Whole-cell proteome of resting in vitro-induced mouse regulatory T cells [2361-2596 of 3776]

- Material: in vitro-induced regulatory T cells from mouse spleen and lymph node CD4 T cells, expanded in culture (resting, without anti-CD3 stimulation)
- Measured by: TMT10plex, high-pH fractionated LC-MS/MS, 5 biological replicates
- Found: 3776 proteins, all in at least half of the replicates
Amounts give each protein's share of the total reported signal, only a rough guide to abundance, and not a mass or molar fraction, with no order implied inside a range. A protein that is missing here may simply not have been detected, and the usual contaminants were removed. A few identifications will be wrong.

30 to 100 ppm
Uncharacterized protein C19orf47 homolog (2310022A10Rik) [Q8R3Y5]; UPF0690 protein C1orf52 homolog (2410004B18Rik) [Q9CWU4]; Alanine--tRNA ligase, mitochondrial (Aars2) [Q14CH7]; Alanyl-tRNA editing protein Aarsd1 (Aarsd1) [Q3THG9]; Isobutyryl-CoA dehydrogenase, mitochondrial (Acad8) [Q9D7B6]; Short-chain specific acyl-CoA dehydrogenase, mitochondrial (Acads) [Q07417]; Long-chain-fatty-acid--CoA ligase 4 (Acsl4) [Q9QUJ7]; Proteasomal ubiquitin receptor ADRM1 (Adrm1) [Q9JKV1]; Proline-rich AKT1 substrate 1 (Akt1s1) [Q9D1F4].
Ankyrin repeat domain-containing protein 40 (Ankrd40) [Q5SUE8]; AP-3 complex subunit beta-1 (Ap3b1) [Q9Z1T1]; Apoptotic protease-activating factor 1 (Apaf1) [O88879]; Probable phospholipid-transporting ATPase IIB (Atp9b) [P98195]; Aurora kinase A (Aurka) [P97477]; Beta-1,3-galactosyltransferase 6 (B3galt6) [Q91Z92]; Bromo adjacent homology domain-containing 1 protein (Bahd1) [Q497V6]; Pre-mRNA-splicing factor SPF27 (Bcas2) [Q9D287]; B-cell lymphoma/leukemia 11B (Bcl11b) [Q99PV8].
BolA-like protein 1 (Bola1) [Q9D8S9]; Bromodomain PHD finger transcription factor (Bptf) [E9Q6A7]; Breast cancer type 1 susceptibility protein homolog (Brca1) [P48754]; Lys-63-specific deubiquitinase BRCC36 (Brcc3) [P46737]; Carnosine N-methyltransferase (Carnmt1) [Q80UY1]; Chromobox protein homolog 8 (Cbx8) [Q9QXV1]; Coiled-coil domain-containing protein 12 (Ccdc12) [Q8R344]; Coiled-coil domain-containing protein 50 (Ccdc50) [Q810U5]; Coiled-coil domain-containing protein 6 (Ccdc6) [D3YZP9].
Cyclin-T1 (Ccnt1) [Q9QWV9]; Centromere protein T (Cenpt) [Q3TJM4]; Centromere protein V (Cenpv) [Q9CXS4]; Centrosomal protein of 131 kDa (Cep131) [Q62036]; Centrosomal protein of 162 kDa (Cep162) [Q6ZQ06]; Ceramide kinase (Cerk) [Q8K4Q7]; Chromatin assembly factor 1 subunit A (Chaf1a) [Q9QWF0]; Charged multivesicular body protein 5 (Chmp5) [Q9D7S9]; Charged multivesicular body protein 6 (Chmp6) [P0C0A3].
Cytoskeleton-associated protein 2-like (Ckap2l) [Q7TS74]; Bifunctional coenzyme A synthase (Coasy) [Q9DBL7]; Cleavage and polyadenylation specificity factor subunit 3 (Cpsf3) [Q9QXK7]; CREB-regulated transcription coactivator 3 (Crtc3) [Q91X84]; Casein kinase I isoform delta (Csnk1d) [Q9DC28]; Death-associated protein 1 (Dap) [Q91XC8]; Dynactin subunit 4 (Dctn4) [Q8CBY8]; ATP-dependent RNA helicase DDX51 (Ddx51) [Q6P9R1]; Dihydroorotate dehydrogenase (quinone), mitochondrial (Dhodh) [O35435].
Dehydrogenase/reductase SDR family member 4 (Dhrs4) [Q99LB2]; ATP-dependent DNA/RNA helicase DHX36 (Dhx36) [Q8VHK9]; Dimethyladenosine transferase (Dimt1) [Q9D0D4]; 5-hydroxymethyl-dUMP N-hydrolase (Dnph1) [Q80VJ3]; Dynein light chain roadblock-type 1 (Dynlrb1) [P62627]; Histone-lysine N-methyltransferase EHMT2 (Ehmt2) [Q9Z148]; Eukaryotic translation initiation factor 4E transporter (Eif4enif1) [Q9EST3]; Erbin (Erbin) [Q80TH2]; Endoplasmic reticulum-Golgi intermediate compartment protein 3 (Ergic3) [Q9CQE7].
F-box only protein 6 (Fbxo6) [Q9QZN4]; FH1/FH2 domain-containing protein 1 (Fhod1) [Q6P9Q4]; Polyphosphoinositide phosphatase (Fig4) [Q91WF7]; Protein farnesyltransferase/geranylgeranyltransferase type-1 subunit alpha (Fnta) [Q61239]; Neuromodulin (Gap43) [P06837]; Mannose-1-phosphate guanylyltransferase regulatory subunit alpha (Gmppa) [Q922H4]; Guanine nucleotide-binding protein subunit alpha-13 (Gna13) [P27601]; Guanine nucleotide-binding protein-like 3 (Gnl3) [Q8CI11]; Golgi phosphoprotein 3 (Golph3) [Q9CRA5].
G protein-regulated inducer of neurite outgrowth 3 (Gprin3) [Q8BWS5]; General transcription factor IIE subunit 1 (Gtf2e1) [Q9D0D5]; Glycogenin-1 (Gyg1) [Q9R062]; Histone deacetylase 7 (Hdac7) [Q8C2B3]; Probable helicase with zinc finger domain (Helz) [Q6DFV5]; Heme oxygenase 2 (Hmox2) [O70252]; Insulin-like growth factor 2 mRNA-binding protein 3 (Igf2bp3) [Q9CPN8]; Interferon-inducible GTPase 1 (Iigp1) [Q9QZ85]; Interferon regulatory factor 2-binding protein 1 (Irf2bp1) [Q8R3Y8].
E3 ubiquitin-protein ligase Itchy (Itch) [Q8C863]; Protein ITPRID2 (Itprid2) [Q922B9]; Histone acetyltransferase KAT5 (Kat5) [Q8CHK4]; Lysine-specific demethylase 5A (Kdm5a) [Q3UXZ9]; KH homology domain-containing protein 4 (Khdc4) [Q3TCX3]; N-lysine methyltransferase KMT5A (Kmt5a) [Q2YDW7]; LIM domain-binding protein 1 (Ldb1) [P70662]; Low-density lipoprotein receptor (Ldlr) [P35951]; Galectin-9 (Lgals9) [O08573].
Vesicular integral-membrane protein VIP36 (Lman2) [Q9DBH5]; Lipase maturation factor 1 (Lmf1) [Q3U3R4]; Leucine-rich repeat flightless-interacting protein 2 (Lrrfip2) [A0A1L1SVG1]; Lymphotoxin-beta (Ltb) [P41155]; Cell growth-regulating nucleolar protein (Lyar) [Q08288]; Mastermind like transcriptional coactivator 2 (Maml2) [F6U238]; Alpha-mannosidase 2C1 (Man2c1) [Q91W89]; Methyltransferase-like 26 (Mettl26) [Q9DCS2]; Melanoma inhibitory activity protein 2 (Mia2) [Q91ZV0].
MICAL-like protein 1 (Micall1) [Q8BGT6]; Myeloid/lymphoid or mixed-lineage leukemia; translocated to, 6 (Mllt6) [B1AR09]; rRNA methyltransferase 1, mitochondrial (Mrm1) [Q99J25]; Large ribosomal subunit protein uL22m (Mrpl22) [Q8BU88]; Large ribosomal subunit protein bL34m (Mrpl34) [Q99N91]; Large ribosomal subunit protein mL66 (Mrps18a) [Q99N85]; Metastasis-associated protein MTA3 (Mta3) [Q924K8]; Methenyltetrahydrofolate synthase domain-containing protein (Mthfsd) [Q3URQ7]; Myeloid-derived growth factor (Mydgf) [Q9CPT4].
N-alpha-acetyltransferase 50 (Naa50) [Q6PGB6]; Nascent polypeptide-associated complex subunit alpha, muscle-specific form (Naca) [P70670]; NAD(P)H-hydrate epimerase (Naxe) [Q8K4Z3]; Kinetochore protein NDC80 homolog (Ndc80) [Q9D0F1]; Protein NDRG1 (Ndrg1) [Q62433]; NADH dehydrogenase [ubiquinone] flavoprotein 1, mitochondrial (Ndufv1) [Q91YT0]; NADH dehydrogenase [ubiquinone] flavoprotein 3, mitochondrial (Ndufv3) [Q8BK30]; E3 ubiquitin-protein ligase NEDD4-like (Nedd4l) [Q8CFI0]; Endonuclease 8-like 1 (Neil1) [Q8K4Q6].
Serine/threonine-protein kinase Nek9 (Nek9) [Q8K1R7]; Neuroepithelial cell-transforming gene 1 protein (Net1) [Q9Z206]; Neuroguidin (Ngdn) [Q9DB96]; Protein Niban 2 (Niban2) [Q8R1F1]; Protein NipSnap homolog 1 (Nipsnap1) [O55125]; Nischarin (Nisch) [Q80TM9]; Deaminated glutathione amidase (Nit1) [Q8VDK1]; NF-kappa-B-activating protein (Nkap/Nkapl) [Q9D0F4]; Nucleolar protein 6 (Nol6) [Q8R5K4].
Neurogenic locus notch homolog protein 1 (Notch1) [Q01705]; Nuclear ubiquitous casein and cyclin-dependent kinase substrate 1 (Nucks1) [Q80XU3]; NudC domain-containing protein 2 (Nudcd2) [Q9CQ48]; ADP-ribose glycohydrolase OARD1 (Oard1) [Q8R5F3]; 2'-5'-oligoadenylate synthase 3 (Oas3) [Q8VI93]; Protein OS-9 (Os9) [Q8K2C7]; Oxysterol-binding protein-related protein 3 (Osbpl3) [Q9DBS9]; Serine/threonine-protein kinase PAK 4 (Pak4) [Q8BTW9]; Protein mono-ADP-ribosyltransferase PARP14 (Parp14) [Q2EMV9].
PDZ and LIM domain protein 2 (Pdlim2) [Q8R1G6]; PDZ and LIM domain protein 7 (Pdlim7) [Q3TJD7]; Chronophin (Pdxp) [P60487]; Peroxisomal ATPase PEX6 (Pex6) [Q99LC9]; Phosphopentomutase (Pgm2) [Q7TSV4]; Membrane-associated progesterone receptor component 1 (Pgrmc1) [O55022]; Polyhomeotic-like protein 3 (Phc3) [Q8CHP6]; PHD finger protein 20-like protein 1 (Phf20l1) [Q8CCJ9]; Pleckstrin homology-like domain family B member 1 (Phldb1) [Q6PDH0].
14 kDa phosphohistidine phosphatase (Phpt1) [Q9DAK9]; Phosphatidylinositol 4,5-bisphosphate 3-kinase catalytic subunit delta isoform (Pik3cd) [B0QZL5]; Type 2 phosphatidylinositol 4,5-bisphosphate 4-phosphatase (Pip4p2) [Q9CZX7]; Phosphatidylinositol transfer protein beta isoform (Pitpnb) [P53811]; Phosphomevalonate kinase (Pmvk) [Q9D1G2]; DNA-directed RNA polymerases I and III subunit RPAC1 (Polr1c) [P52432]; DNA-directed RNA polymerase I subunit RPA34 (Polr1g) [Q76KJ5]; Apoptosis-stimulating of p53 protein 1 (Ppp1r13b) [Q62415]; Serine/threonine-protein phosphatase 2A 65 kDa regulatory subunit A beta isoform (Ppp2r1b) [Q7TNP2].
Serine/threonine-protein phosphatase 2B catalytic subunit beta isoform (Ppp3cb) [P48453]; Serine/threonine-protein phosphatase 4 catalytic subunit (Ppp4c) [P97470]; Guanine nucleotide-exchange factor SEC12 (Preb) [Q9WUQ2]; Phosphatidylinositol 3,4,5-trisphosphate-dependent Rac exchanger 1 protein (Prex1) [Q69ZK0]; Major prion protein (Prnp) [P04925]; Proteasome activator complex subunit 2 (Psme2) [P97372]; Prostaglandin reductase-3 (Ptgr3) [Q8BGC4]; Tyrosine-protein phosphatase non-receptor type 2 (Ptpn2) [Q06180]; Pseudouridylate synthase 1 homolog (Pus1) [Q9WU56].
Dihydropteridine reductase (Qdpr) [Q8BVI4]; Coiled-coil domain-containing protein R3HCC1L (R3hcc1l) [Q8BJM3]; Ras-related protein Rab-27A (Rab27a) [Q9ERI2]; RNA-binding protein 28 (Rbm28) [Q8CGC6]; E3 ubiquitin-protein ligase RBX1 (Rbx1) [P62878]; RNA exonuclease 1 homolog (Rexo1) [Q7TT28]; Receptor-interacting serine/threonine-protein kinase 3 (Ripk3) [Q9QZL0]; Regulator of MON1-CCZ1 complex (Rmc1) [Q8VC42]; E3 ubiquitin-protein ligase RNF169 (Rnf169) [E9Q7F2].
E3 ubiquitin-protein ligase BRE1A (Rnf20) [Q5DTM8]; mRNA cap guanine-N(7) methyltransferase (Rnmt) [Q9D0L8]; Replication protein A 32 kDa subunit (Rpa2) [Q62193]; RNA polymerase II-associated protein 1 (Rpap1) [Q80TE0]; Ribose-5-phosphate isomerase (Rpia) [P47968]; non-specific serine/threonine protein kinase (Rps6ka1) [F6Q8A4]; Regulatory-associated protein of mTOR (Rptor) [Q8K4Q0]; SAM domain-containing protein SAMSN-1 (Samsn1) [P57725]; Sec1 family domain-containing protein 1 (Scfd1) [Q8BRF7].
Stromal cell-derived factor 2-like protein 1 (Sdf2l1) [Q9ESP1]; Epimerase family protein SDR39U1 (Sdr39u1) [Q5M8N4]; SEC24 homolog B, COPII coat complex component (Sec24b) [Q80ZX0]; Protein transport protein Sec61 subunit beta (Sec61b) [Q9CQS8]; Selenoprotein H (Selenoh) [Q3UQA7]; Semaphorin-7A (Sema7a) [Q9QUR8]; Serpin B6 (Serpinb6) [Q60854]; Histone-lysine N-methyltransferase SETD7 (Setd7) [Q8VHL1]; SH2B adapter protein 1 (Sh2b1) [Q91ZM2].
SHC-transforming protein 1 (Shc1) [P98083]; Equilibrative nucleoside transporter 1 (Slc29a1) [Q9JIM1]; High affinity cationic amino acid transporter 1 (Slc7a1) [Q09143]; Small acidic protein (Smap) [Q9R0P4]; Sphingomyelin phosphodiesterase 4 (Smpd4) [Q6ZPR5]; Small nuclear ribonucleoprotein G (Snrpg) [P62309]; Transcription factor Sp3 (Sp3) [O70494]; S1 RNA-binding domain-containing protein 1 (Srbd1) [Q497V5]; Serine/arginine-rich splicing factor 9 (Srsf9) [Q9D0B0].
Protein phosphatase Slingshot homolog 1 (Ssh1) [Q76I79]; Translocon-associated protein subunit delta (Ssr4) [Q62186]; RNA polymerase II subunit A C-terminal domain phosphatase SSU72 (Ssu72) [Q9CY97]; Signal transducer and transcription activator 6 (Stat6) [P52633]; Dolichyl-diphosphooligosaccharide--protein glycosyltransferase subunit STT3A (Stt3a) [P46978]; Syntaxin-binding protein 2 (Stxbp2) [Q64324]; Synaptojanin-2-binding protein (Synj2bp) [Q9D6K5]; Synaptotagmin-like protein 1 (Sytl1) [Q99N80]; Threonine--tRNA ligase 2, cytoplasmic (Tars3) [Q8BLY2].
Tubulin-specific chaperone C (Tbcc) [Q8VCN9]; Tectonin beta-propeller repeat-containing protein 1 (Tecpr1) [Q80VP0]; Transcription elongation factor, mitochondrial (Tefm) [Q5SSK3]; Calcineurin B homologous protein 3 (Tesc) [Q9JKL5]; Nucleolysin TIAR (Tial1) [P70318]; Serine/threonine-protein kinase tousled-like 2 (Tlk2) [O55047]; Transmembrane 9 superfamily member 2 (Tm9sf2) [P58021]; Transmembrane protein 104 (Tmem104) [Q3TB48]; Thymosin beta-4 (Tmsb4x) [P20065].
Mitochondrial import receptor subunit TOM70 (Tomm70) [Q9CZW5]; E3 ubiquitin-protein ligase Topors (Topors) [Q80Z37]; TNF receptor-associated factor 6 (Traf6) [P70196]; Transcription intermediary factor 1-alpha (Trim24) [Q64127]; E3 ubiquitin-protein ligase TRIM65 (Trim65) [Q8BFW4]; CCA tRNA nucleotidyltransferase 1, mitochondrial (Trnt1) [Q8K1J6]; Thioredoxin domain-containing protein 12 (Txndc12) [Q9CQU0]; Thymidylate synthase (Tyms) [P07607]; Ubinuclein-2 (Ubn2) [Q80WC1].
UDP-glucose 6-dehydrogenase (Ugdh) [O70475]; Vesicle transport protein USE1 (Use1) [Q9CQ56]; Ubiquitin carboxyl-terminal hydrolase 15 (Usp15) [Q8R5H1]; Ubiquitin carboxyl-terminal hydrolase 25 (Usp25) [P57080]; Valine--tRNA ligase, mitochondrial (Vars2) [Q3U2A8]; Protein virilizer homolog (Virma) [A2AIV2]; Vacuolar ATPase assembly protein VMA22 (Vma22) [Q8VE99]; WD repeat-containing protein 43 (Wdr43) [Q6ZQL4]; WD repeat-containing protein 70 (Wdr70) [Q3TWF6].
WD repeat-containing protein 91 (Wdr91) [Q7TMQ7]; Splicing factor YJU2 (Yju2) [Q9D6J3]; YTH domain-containing family protein 2 (Ythdf2) [Q91YT7]; Protein archease (Zbtb8os) [Q505B7]; Zinc finger CCHC domain-containing protein 7 (Zcchc7) [B1AX39]; Palmitoyltransferase ZDHHC20 (Zdhhc20) [Q5Y5T1]; Zinc finger matrin-type protein 2 (Zmat2) [Q9CPW7]; Zinc finger, MYND-type containing 8 (Zmynd8) [A2A482]; Zinc finger protein 24 (Znf24) [Q91VN1].
Zinc finger protein 655 (Znf655) [Q9CZP3]; Zinc finger X-linked protein ZXDB (Zxdb) [A2CE44].